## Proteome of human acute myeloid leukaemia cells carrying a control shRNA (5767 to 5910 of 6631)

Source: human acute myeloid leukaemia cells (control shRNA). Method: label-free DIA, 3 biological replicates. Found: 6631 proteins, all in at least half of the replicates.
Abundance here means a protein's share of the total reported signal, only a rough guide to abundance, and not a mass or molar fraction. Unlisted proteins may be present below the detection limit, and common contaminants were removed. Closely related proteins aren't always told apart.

{"Rank": 5767, "Gene": "ZNF574", "Accession": "Q6ZN55", "Name": "Zinc finger protein 574", "Abundance (ppm)": 4.2, "Found in": "3/3"}
{"Rank": 5768, "Gene": "DVL1", "Accession": "O14640", "Name": "Segment polarity protein dishevelled homolog DVL-1", "Abundance (ppm)": 4.2, "Found in": "3/3"}
{"Rank": 5769, "Gene": "CLSPN", "Accession": "Q9HAW4", "Name": "Claspin", "Abundance (ppm)": 4.2, "Found in": "3/3"}
{"Rank": 5770, "Gene": "NUDT11", "Accession": "Q96G61", "Name": "Diphosphoinositol polyphosphate phosphohydrolase 3-beta", "Abundance (ppm)": 4.2, "Found in": "3/3"}
{"Rank": 5771, "Gene": "MAPRE2", "Accession": "Q15555", "Name": "Microtubule-associated protein RP/EB family member 2", "Abundance (ppm)": 4.2, "Found in": "3/3"}
{"Rank": 5772, "Gene": "WDFY3", "Accession": "Q8IZQ1", "Name": "WD repeat and FYVE domain-containing protein 3", "Abundance (ppm)": 4.2, "Found in": "3/3"}
{"Rank": 5773, "Gene": "SPNS1", "Accession": "Q9H2V7", "Name": "Protein spinster homolog 1", "Abundance (ppm)": 4.2, "Found in": "3/3"}
{"Rank": 5774, "Gene": "PLEKHA3", "Accession": "Q9HB20", "Name": "Pleckstrin homology domain-containing family A member 3", "Abundance (ppm)": 4.2, "Found in": "3/3"}
{"Rank": 5775, "Gene": "MND1", "Accession": "Q9BWT6", "Name": "Meiotic nuclear division protein 1 homolog", "Abundance (ppm)": 4.2, "Found in": "3/3"}
{"Rank": 5776, "Gene": "TUBGCP5", "Accession": "Q96RT8", "Name": "Gamma-tubulin complex component 5", "Abundance (ppm)": 4.1, "Found in": "2/3"}
{"Rank": 5777, "Gene": "CDKN1B", "Accession": "P46527", "Name": "Cyclin-dependent kinase inhibitor 1B", "Abundance (ppm)": 4.1, "Found in": "3/3"}
{"Rank": 5778, "Gene": "TGM2", "Accession": "P21980", "Name": "Protein-glutamine gamma-glutamyltransferase 2", "Abundance (ppm)": 4.1, "Found in": "3/3"}
{"Rank": 5779, "Gene": "PLXNA3/PLXNA1", "Accession": "P51805", "Name": "Plexin-A3", "Abundance (ppm)": 4.1, "Found in": "3/3"}
{"Rank": 5780, "Gene": "RAB43", "Accession": "Q86YS6", "Name": "Ras-related protein Rab-43", "Abundance (ppm)": 4.1, "Found in": "3/3"}
{"Rank": 5781, "Gene": "IFNGR1", "Accession": "P15260", "Name": "Interferon gamma receptor 1", "Abundance (ppm)": 4.1, "Found in": "3/3"}
{"Rank": 5782, "Gene": "ERCC6", "Accession": "Q03468", "Name": "DNA excision repair protein ERCC-6", "Abundance (ppm)": 4.1, "Found in": "3/3"}
{"Rank": 5783, "Gene": "SLC7A2", "Accession": "P52569", "Name": "Cationic amino acid transporter 2", "Abundance (ppm)": 4.1, "Found in": "3/3"}
{"Rank": 5784, "Gene": "DAPK3", "Accession": "O43293", "Name": "Death-associated protein kinase 3", "Abundance (ppm)": 4.1, "Found in": "3/3"}
{"Rank": 5785, "Gene": "HPS1", "Accession": "Q92902", "Name": "BLOC-3 complex member HPS1", "Abundance (ppm)": 4.1, "Found in": "3/3"}
{"Rank": 5786, "Gene": "CD86", "Accession": "P42081", "Name": "T-lymphocyte activation antigen CD86", "Abundance (ppm)": 4.1, "Found in": "3/3"}
{"Rank": 5787, "Gene": "TXNL4B", "Accession": "Q9NX01", "Name": "Thioredoxin-like protein 4B", "Abundance (ppm)": 4.1, "Found in": "3/3"}
{"Rank": 5788, "Gene": "NFKBIL1", "Accession": "Q9UBC1", "Name": "NF-kappa-B inhibitor-like protein 1", "Abundance (ppm)": 4.1, "Found in": "3/3"}
{"Rank": 5789, "Gene": "PDZD11", "Accession": "Q5EBL8", "Name": "PDZ domain-containing protein 11", "Abundance (ppm)": 4.1, "Found in": "3/3"}
{"Rank": 5790, "Gene": "CLMN", "Accession": "Q96JQ2", "Name": "Calmin", "Abundance (ppm)": 4.1, "Found in": "3/3"}
{"Rank": 5791, "Gene": "CD59", "Accession": "P13987", "Name": "CD59 glycoprotein", "Abundance (ppm)": 4.1, "Found in": "3/3"}
{"Rank": 5792, "Gene": "GLIPR1", "Accession": "P48060", "Name": "Glioma pathogenesis-related protein 1", "Abundance (ppm)": 4.1, "Found in": "3/3"}
{"Rank": 5793, "Gene": "R3HDM4", "Accession": "Q96D70", "Name": "R3H domain-containing protein 4", "Abundance (ppm)": 4.1, "Found in": "3/3"}
{"Rank": 5794, "Gene": "CHD3", "Accession": "Q12873", "Name": "Chromodomain-helicase-DNA-binding protein 3", "Abundance (ppm)": 4.1, "Found in": "3/3"}
{"Rank": 5795, "Gene": "POLR1H", "Accession": "Q9P1U0", "Name": "DNA-directed RNA polymerase I subunit RPA12", "Abundance (ppm)": 4.1, "Found in": "3/3"}
{"Rank": 5796, "Gene": "SGO1", "Accession": "Q5FBB7", "Name": "Shugoshin 1", "Abundance (ppm)": 4.1, "Found in": "3/3"}
{"Rank": 5797, "Gene": "COL18A1", "Accession": "P39060", "Name": "Collagen alpha-1(XVIII) chain", "Abundance (ppm)": 4.1, "Found in": "3/3"}
{"Rank": 5798, "Gene": "KIFAP3", "Accession": "Q92845", "Name": "Kinesin-associated protein 3", "Abundance (ppm)": 4.1, "Found in": "3/3"}
{"Rank": 5799, "Gene": "PLD1", "Accession": "Q13393", "Name": "Phospholipase D1", "Abundance (ppm)": 4.1, "Found in": "3/3"}
{"Rank": 5800, "Gene": "SMARCAL1", "Accession": "Q9NZC9", "Name": "SWI/SNF-related matrix-associated actin-dependent regulator of chromatin subfamily A-like protein 1", "Abundance (ppm)": 4.1, "Found in": "3/3"}
{"Rank": 5801, "Gene": "ASDURF", "Accession": "L0R819", "Name": "ASNSD1 upstream open reading frame protein", "Abundance (ppm)": 4.1, "Found in": "3/3"}
{"Rank": 5802, "Gene": "CDK5RAP2", "Accession": "Q96SN8", "Name": "CDK5 regulatory subunit-associated protein 2", "Abundance (ppm)": 4.1, "Found in": "3/3"}
{"Rank": 5803, "Gene": "EDRF1", "Accession": "Q3B7T1", "Name": "Erythroid differentiation-related factor 1", "Abundance (ppm)": 4.1, "Found in": "3/3"}
{"Rank": 5804, "Gene": "GTF3C1", "Accession": "Q12789", "Name": "General transcription factor 3C polypeptide 1", "Abundance (ppm)": 4.1, "Found in": "3/3"}
{"Rank": 5805, "Gene": "RBL2", "Accession": "Q08999", "Name": "Retinoblastoma-like protein 2", "Abundance (ppm)": 4, "Found in": "3/3"}
{"Rank": 5806, "Gene": "CUL7", "Accession": "Q14999", "Name": "Cullin-7", "Abundance (ppm)": 4, "Found in": "3/3"}
{"Rank": 5807, "Gene": "ERMP1", "Accession": "Q7Z2K6", "Name": "Endoplasmic reticulum metallopeptidase 1", "Abundance (ppm)": 4, "Found in": "3/3"}
{"Rank": 5808, "Gene": "AURKB", "Accession": "Q96GD4", "Name": "Aurora kinase B", "Abundance (ppm)": 4, "Found in": "3/3"}
{"Rank": 5809, "Gene": "PLXND1", "Accession": "Q9Y4D7", "Name": "Plexin-D1", "Abundance (ppm)": 4, "Found in": "3/3"}
{"Rank": 5810, "Gene": "AKTIP", "Accession": "Q9H8T0", "Name": "AKT-interacting protein", "Abundance (ppm)": 4, "Found in": "3/3"}
{"Rank": 5811, "Gene": "YIF1B", "Accession": "Q5BJH7", "Name": "Protein YIF1B", "Abundance (ppm)": 4, "Found in": "3/3"}
{"Rank": 5812, "Gene": "COA7", "Accession": "Q96BR5", "Name": "Cytochrome c oxidase assembly factor 7", "Abundance (ppm)": 4, "Found in": "3/3"}
{"Rank": 5813, "Gene": "PRR11", "Accession": "Q96HE9", "Name": "Proline-rich protein 11", "Abundance (ppm)": 4, "Found in": "3/3"}
{"Rank": 5814, "Gene": "RAP1GAP2", "Accession": "Q684P5", "Name": "Rap1 GTPase-activating protein 2", "Abundance (ppm)": 4, "Found in": "3/3"}
{"Rank": 5815, "Gene": "TCF20", "Accession": "Q9UGU0", "Name": "Transcription factor 20", "Abundance (ppm)": 4, "Found in": "2/3"}
{"Rank": 5816, "Gene": "KCTD3", "Accession": "Q9Y597", "Name": "BTB/POZ domain-containing protein KCTD3", "Abundance (ppm)": 4, "Found in": "3/3"}
{"Rank": 5817, "Gene": "MEX3C", "Accession": "Q5U5Q3", "Name": "RNA-binding E3 ubiquitin-protein ligase MEX3C", "Abundance (ppm)": 4, "Found in": "3/3"}
{"Rank": 5818, "Gene": "GPBP1", "Accession": "Q86WP2", "Name": "Vasculin", "Abundance (ppm)": 4, "Found in": "3/3"}
{"Rank": 5819, "Gene": "C6orf62", "Accession": "Q9GZU0", "Name": "Uncharacterized protein C6orf62", "Abundance (ppm)": 4, "Found in": "3/3"}
{"Rank": 5820, "Gene": "HERC2", "Accession": "O95714", "Name": "E3 ubiquitin-protein ligase HERC2", "Abundance (ppm)": 4, "Found in": "3/3"}
{"Rank": 5821, "Gene": "RFTN1", "Accession": "Q14699", "Name": "Raftlin", "Abundance (ppm)": 4, "Found in": "3/3"}
{"Rank": 5822, "Gene": "GLE1", "Accession": "Q53GS7", "Name": "mRNA export factor GLE1", "Abundance (ppm)": 4, "Found in": "3/3"}
{"Rank": 5823, "Gene": "RPP25", "Accession": "Q9BUL9", "Name": "Ribonuclease P protein subunit p25", "Abundance (ppm)": 4, "Found in": "3/3"}
{"Rank": 5824, "Gene": "ZMYND8", "Accession": "Q9ULU4", "Name": "MYND-type zinc finger-containing chromatin reader ZMYND8", "Abundance (ppm)": 4, "Found in": "3/3"}
{"Rank": 5825, "Gene": "KIF3B", "Accession": "O15066", "Name": "Kinesin-like protein KIF3B", "Abundance (ppm)": 4, "Found in": "3/3"}
{"Rank": 5826, "Gene": "FAIM", "Accession": "Q9NVQ4", "Name": "Fas apoptotic inhibitory molecule 1", "Abundance (ppm)": 4, "Found in": "3/3"}
{"Rank": 5827, "Gene": "SRXN1", "Accession": "Q9BYN0", "Name": "Sulfiredoxin-1", "Abundance (ppm)": 4, "Found in": "3/3"}
{"Rank": 5828, "Gene": "ATP11B", "Accession": "Q9Y2G3", "Name": "Phospholipid-transporting ATPase IF", "Abundance (ppm)": 4, "Found in": "3/3"}
{"Rank": 5829, "Gene": "CCND3", "Accession": "P30281", "Name": "G1/S-specific cyclin-D3", "Abundance (ppm)": 3.9, "Found in": "3/3"}
{"Rank": 5830, "Gene": "TASOR2", "Accession": "Q5VWN6", "Name": "Protein TASOR 2", "Abundance (ppm)": 3.9, "Found in": "3/3"}
{"Rank": 5831, "Gene": "CEP135", "Accession": "Q66GS9", "Name": "Centrosomal protein of 135 kDa", "Abundance (ppm)": 3.9, "Found in": "3/3"}
{"Rank": 5832, "Gene": "ZFP92", "Accession": "A6NM28", "Name": "Zinc finger protein 92 homolog", "Abundance (ppm)": 3.9, "Found in": "3/3"}
{"Rank": 5833, "Gene": "APOL2", "Accession": "Q9BQE5", "Name": "Apolipoprotein L2", "Abundance (ppm)": 3.9, "Found in": "3/3"}
{"Rank": 5834, "Gene": "RAD17", "Accession": "O75943", "Name": "Cell cycle checkpoint protein RAD17", "Abundance (ppm)": 3.9, "Found in": "3/3"}
{"Rank": 5835, "Gene": "MAML1", "Accession": "Q92585", "Name": "Mastermind-like protein 1", "Abundance (ppm)": 3.9, "Found in": "3/3"}
{"Rank": 5836, "Gene": "SAMD9L", "Accession": "Q8IVG5", "Name": "Sterile alpha motif domain-containing protein 9-like", "Abundance (ppm)": 3.9, "Found in": "3/3"}
{"Rank": 5837, "Gene": "FKBPL", "Accession": "Q9UIM3", "Name": "FK506-binding protein-like", "Abundance (ppm)": 3.9, "Found in": "3/3"}
{"Rank": 5838, "Gene": "YEATS4", "Accession": "O95619", "Name": "YEATS domain-containing protein 4", "Abundance (ppm)": 3.9, "Found in": "3/3"}
{"Rank": 5839, "Gene": "TOMM40L", "Accession": "Q969M1", "Name": "Mitochondrial import receptor subunit TOM40B", "Abundance (ppm)": 3.9, "Found in": "3/3"}
{"Rank": 5840, "Gene": "MTCH1", "Accession": "Q9NZJ7", "Name": "Mitochondrial carrier homolog 1", "Abundance (ppm)": 3.9, "Found in": "3/3"}
{"Rank": 5841, "Gene": "COX17", "Accession": "Q14061", "Name": "Cytochrome c oxidase copper chaperone", "Abundance (ppm)": 3.9, "Found in": "3/3"}
{"Rank": 5842, "Gene": "AKR7A3", "Accession": "O95154", "Name": "Aldo-keto reductase family 7 member A3", "Abundance (ppm)": 3.9, "Found in": "3/3"}
{"Rank": 5843, "Gene": "COL6A2", "Accession": "P12110", "Name": "Collagen alpha-2(VI) chain", "Abundance (ppm)": 3.9, "Found in": "3/3"}
{"Rank": 5844, "Gene": "NEMP1", "Accession": "O14524", "Name": "Nuclear envelope integral membrane protein 1", "Abundance (ppm)": 3.9, "Found in": "2/3"}
{"Rank": 5845, "Gene": "DOCK7", "Accession": "Q96N67", "Name": "Dedicator of cytokinesis protein 7", "Abundance (ppm)": 3.9, "Found in": "3/3"}
{"Rank": 5846, "Gene": "WIPF2", "Accession": "Q8TF74", "Name": "WAS/WASL-interacting protein family member 2", "Abundance (ppm)": 3.9, "Found in": "3/3"}
{"Rank": 5847, "Gene": "MLLT10", "Accession": "P55197", "Name": "Protein AF-10", "Abundance (ppm)": 3.9, "Found in": "3/3"}
{"Rank": 5848, "Gene": "SEC11C", "Accession": "Q9BY50", "Name": "Signal peptidase complex catalytic subunit SEC11C", "Abundance (ppm)": 3.9, "Found in": "3/3"}
{"Rank": 5849, "Gene": "KDM4C", "Accession": "Q9H3R0", "Name": "Lysine-specific demethylase 4C", "Abundance (ppm)": 3.9, "Found in": "3/3"}
{"Rank": 5850, "Gene": "SMUG1", "Accession": "Q53HV7", "Name": "Single-strand selective monofunctional uracil DNA glycosylase", "Abundance (ppm)": 3.9, "Found in": "3/3"}
{"Rank": 5851, "Gene": "HERC5", "Accession": "Q9UII4", "Name": "E3 ISG15--protein ligase HERC5", "Abundance (ppm)": 3.9, "Found in": "3/3"}
{"Rank": 5852, "Gene": "ZNF564", "Accession": "Q8TBZ8", "Name": "Zinc finger protein 564", "Abundance (ppm)": 3.9, "Found in": "3/3"}
{"Rank": 5853, "Gene": "MYO1E", "Accession": "Q12965", "Name": "Unconventional myosin-Ie", "Abundance (ppm)": 3.9, "Found in": "3/3"}
{"Rank": 5854, "Gene": "ETV6", "Accession": "P41212", "Name": "Transcription factor ETV6", "Abundance (ppm)": 3.9, "Found in": "3/3"}
{"Rank": 5855, "Gene": "VRK2", "Accession": "Q86Y07", "Name": "Serine/threonine-protein kinase VRK2", "Abundance (ppm)": 3.9, "Found in": "3/3"}
{"Rank": 5856, "Gene": "LIMK1", "Accession": "P53667", "Name": "LIM domain kinase 1", "Abundance (ppm)": 3.9, "Found in": "3/3"}
{"Rank": 5857, "Gene": "SMIM13", "Accession": "P0DJ93", "Name": "Small integral membrane protein 13", "Abundance (ppm)": 3.9, "Found in": "3/3"}
{"Rank": 5858, "Gene": "STK17B", "Accession": "O94768", "Name": "Serine/threonine-protein kinase 17B", "Abundance (ppm)": 3.9, "Found in": "3/3"}
{"Rank": 5859, "Gene": "FAM204A", "Accession": "Q9H8W3", "Name": "Protein FAM204A", "Abundance (ppm)": 3.9, "Found in": "3/3"}
{"Rank": 5860, "Gene": "USP40", "Accession": "Q9NVE5", "Name": "Ubiquitin carboxyl-terminal hydrolase 40", "Abundance (ppm)": 3.9, "Found in": "3/3"}
{"Rank": 5861, "Gene": "ARHGAP11A", "Accession": "Q6P4F7", "Name": "Rho GTPase-activating protein 11A", "Abundance (ppm)": 3.8, "Found in": "3/3"}
{"Rank": 5862, "Gene": "ANKIB1", "Accession": "Q9P2G1", "Name": "Ankyrin repeat and IBR domain-containing protein 1", "Abundance (ppm)": 3.8, "Found in": "3/3"}
{"Rank": 5863, "Gene": "USP37", "Accession": "Q86T82", "Name": "Ubiquitin carboxyl-terminal hydrolase 37", "Abundance (ppm)": 3.8, "Found in": "3/3"}
{"Rank": 5864, "Gene": "PLEKHJ1", "Accession": "Q9NW61", "Name": "Pleckstrin homology domain-containing family J member 1", "Abundance (ppm)": 3.8, "Found in": "3/3"}
{"Rank": 5865, "Gene": "PLEKHG2", "Accession": "Q9H7P9", "Name": "Pleckstrin homology domain-containing family G member 2", "Abundance (ppm)": 3.8, "Found in": "3/3"}
{"Rank": 5866, "Gene": "DAB2", "Accession": "P98082", "Name": "Disabled homolog 2", "Abundance (ppm)": 3.8, "Found in": "3/3"}
{"Rank": 5867, "Gene": "NFKB2", "Accession": "Q00653", "Name": "Nuclear factor NF-kappa-B p100 subunit", "Abundance (ppm)": 3.8, "Found in": "3/3"}
{"Rank": 5868, "Gene": "SLC9A6", "Accession": "Q92581", "Name": "Sodium/hydrogen exchanger 6", "Abundance (ppm)": 3.8, "Found in": "3/3"}
{"Rank": 5869, "Gene": "SH2B1", "Accession": "Q9NRF2", "Name": "SH2B adapter protein 1", "Abundance (ppm)": 3.8, "Found in": "3/3"}
{"Rank": 5870, "Gene": "WDR47", "Accession": "O94967", "Name": "WD repeat-containing protein 47", "Abundance (ppm)": 3.8, "Found in": "3/3"}
{"Rank": 5871, "Gene": "FBXL15", "Accession": "Q9H469", "Name": "F-box/LRR-repeat protein 15", "Abundance (ppm)": 3.8, "Found in": "3/3"}
{"Rank": 5872, "Gene": "JARID2", "Accession": "Q92833", "Name": "Protein Jumonji", "Abundance (ppm)": 3.8, "Found in": "3/3"}
{"Rank": 5873, "Gene": "SP3", "Accession": "Q02447", "Name": "Transcription factor Sp3", "Abundance (ppm)": 3.8, "Found in": "3/3"}
{"Rank": 5874, "Gene": "HCFC2", "Accession": "Q9Y5Z7", "Name": "Host cell factor 2", "Abundance (ppm)": 3.8, "Found in": "2/3"}
{"Rank": 5875, "Gene": "NET1", "Accession": "Q7Z628", "Name": "Neuroepithelial cell-transforming gene 1 protein", "Abundance (ppm)": 3.8, "Found in": "3/3"}
{"Rank": 5876, "Gene": "PGAP4", "Accession": "Q9BRR3", "Name": "GPI-N-acetylgalactosamine transferase PGAP4", "Abundance (ppm)": 3.8, "Found in": "3/3"}
{"Rank": 5877, "Gene": "MARF1", "Accession": "Q9Y4F3", "Name": "Meiosis regulator and mRNA stability factor 1", "Abundance (ppm)": 3.8, "Found in": "3/3"}
{"Rank": 5878, "Gene": "CFAP97", "Accession": "Q9P2B7", "Name": "Cilia- and flagella-associated protein 97", "Abundance (ppm)": 3.8, "Found in": "3/3"}
{"Rank": 5879, "Gene": "JCAD", "Accession": "Q9P266", "Name": "Junctional cadherin 5-associated protein", "Abundance (ppm)": 3.8, "Found in": "3/3"}
{"Rank": 5880, "Gene": "RFFL", "Accession": "Q8WZ73", "Name": "E3 ubiquitin-protein ligase rififylin", "Abundance (ppm)": 3.8, "Found in": "3/3"}
{"Rank": 5881, "Gene": "PTPRS", "Accession": "Q13332", "Name": "Receptor-type tyrosine-protein phosphatase S", "Abundance (ppm)": 3.8, "Found in": "3/3"}
{"Rank": 5882, "Gene": "MBD4", "Accession": "O95243", "Name": "Methyl-CpG-binding domain protein 4", "Abundance (ppm)": 3.8, "Found in": "3/3"}
{"Rank": 5883, "Gene": "NUP42", "Accession": "O15504", "Name": "Nucleoporin NUP42", "Abundance (ppm)": 3.8, "Found in": "3/3"}
{"Rank": 5884, "Gene": "RBIS", "Accession": "Q8N0T1", "Name": "Ribosomal biogenesis factor", "Abundance (ppm)": 3.8, "Found in": "3/3"}
{"Rank": 5885, "Gene": "PLK1", "Accession": "P53350", "Name": "Serine/threonine-protein kinase PLK1", "Abundance (ppm)": 3.8, "Found in": "3/3"}
{"Rank": 5886, "Gene": "RTEL1", "Accession": "Q9NZ71", "Name": "Regulator of telomere elongation helicase 1", "Abundance (ppm)": 3.8, "Found in": "3/3"}
{"Rank": 5887, "Gene": "DOCK11", "Accession": "Q5JSL3", "Name": "Dedicator of cytokinesis protein 11", "Abundance (ppm)": 3.8, "Found in": "3/3"}
{"Rank": 5888, "Gene": "SMPD4", "Accession": "Q9NXE4", "Name": "Sphingomyelin phosphodiesterase 4", "Abundance (ppm)": 3.8, "Found in": "3/3"}
{"Rank": 5889, "Gene": "CCM2", "Accession": "Q9BSQ5", "Name": "Cerebral cavernous malformations 2 protein", "Abundance (ppm)": 3.8, "Found in": "3/3"}
{"Rank": 5890, "Gene": "KIF20A", "Accession": "O95235", "Name": "Kinesin-like protein KIF20A", "Abundance (ppm)": 3.8, "Found in": "3/3"}
{"Rank": 5891, "Gene": "SLC25A35", "Accession": "Q3KQZ1", "Name": "Solute carrier family 25 member 35", "Abundance (ppm)": 3.8, "Found in": "3/3"}
{"Rank": 5892, "Gene": "DOCK6", "Accession": "Q96HP0", "Name": "Dedicator of cytokinesis protein 6", "Abundance (ppm)": 3.8, "Found in": "3/3"}
{"Rank": 5893, "Gene": "MAP2K6", "Accession": "P52564", "Name": "Dual specificity mitogen-activated protein kinase kinase 6", "Abundance (ppm)": 3.8, "Found in": "3/3"}
{"Rank": 5894, "Gene": "RBM47", "Accession": "A0AV96", "Name": "RNA-binding protein 47", "Abundance (ppm)": 3.8, "Found in": "3/3"}
{"Rank": 5895, "Gene": "WDR54", "Accession": "Q9H977", "Name": "WD repeat-containing protein 54", "Abundance (ppm)": 3.8, "Found in": "3/3"}
{"Rank": 5896, "Gene": "EEIG2", "Accession": "Q5T8I3", "Name": "EEIG family member 2", "Abundance (ppm)": 3.8, "Found in": "3/3"}
{"Rank": 5897, "Gene": "CYTH2", "Accession": "Q99418", "Name": "Cytohesin-2", "Abundance (ppm)": 3.8, "Found in": "3/3"}
{"Rank": 5898, "Gene": "AP5S1", "Accession": "Q9NUS5", "Name": "AP-5 complex subunit sigma-1", "Abundance (ppm)": 3.8, "Found in": "3/3"}
{"Rank": 5899, "Gene": "RAPGEF2", "Accession": "Q9Y4G8", "Name": "Rap guanine nucleotide exchange factor 2", "Abundance (ppm)": 3.7, "Found in": "3/3"}
{"Rank": 5900, "Gene": "LAMC1", "Accession": "P11047", "Name": "Laminin subunit gamma-1", "Abundance (ppm)": 3.7, "Found in": "3/3"}
{"Rank": 5901, "Gene": "MSI2", "Accession": "Q96DH6", "Name": "RNA-binding protein Musashi homolog 2", "Abundance (ppm)": 3.7, "Found in": "3/3"}
{"Rank": 5902, "Gene": "CDK16", "Accession": "Q00536", "Name": "Cyclin-dependent kinase 16", "Abundance (ppm)": 3.7, "Found in": "3/3"}
{"Rank": 5903, "Gene": "CNK3/IPCEF1", "Accession": "G9CGD6", "Name": "CNK3/IPCEF1 fusion protein", "Abundance (ppm)": 3.7, "Found in": "3/3"}
{"Rank": 5904, "Gene": "SVIL", "Accession": "O95425", "Name": "Supervillin", "Abundance (ppm)": 3.7, "Found in": "3/3"}
{"Rank": 5905, "Gene": "MKRN1", "Accession": "Q9UHC7", "Name": "E3 ubiquitin-protein ligase makorin-1", "Abundance (ppm)": 3.7, "Found in": "3/3"}
{"Rank": 5906, "Gene": "TMEM181", "Accession": "Q9P2C4", "Name": "Transmembrane protein 181", "Abundance (ppm)": 3.7, "Found in": "3/3"}
{"Rank": 5907, "Gene": "HYPK", "Accession": "Q9NX55", "Name": "Huntingtin-interacting protein K", "Abundance (ppm)": 3.7, "Found in": "3/3"}
{"Rank": 5908, "Gene": "WDR24", "Accession": "Q96S15", "Name": "GATOR2 complex protein WDR24", "Abundance (ppm)": 3.7, "Found in": "3/3"}
{"Rank": 5909, "Gene": "FNIP1", "Accession": "Q8TF40", "Name": "Folliculin-interacting protein 1", "Abundance (ppm)": 3.7, "Found in": "3/3"}
{"Rank": 5910, "Gene": "PRXL2B", "Accession": "Q8TBF2", "Name": "Prostamide/prostaglandin F synthase", "Abundance (ppm)": 3.7, "Found in": "3/3"}